I79_015381 Protein scribble-like, Cricetulus griseus

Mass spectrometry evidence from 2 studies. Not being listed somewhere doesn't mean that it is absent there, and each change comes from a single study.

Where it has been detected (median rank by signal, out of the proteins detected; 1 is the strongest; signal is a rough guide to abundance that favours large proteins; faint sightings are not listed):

CHO-K1 cells — no. 1900 of 4400 (1 study)
CHO-K1GS cells — no. 2200 of 4700 (1 study)

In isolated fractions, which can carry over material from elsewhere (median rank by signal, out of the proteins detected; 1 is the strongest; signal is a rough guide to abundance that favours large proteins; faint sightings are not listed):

CHO cells, subcellular fractions pooled — no. 1400 of 4600 (1 study)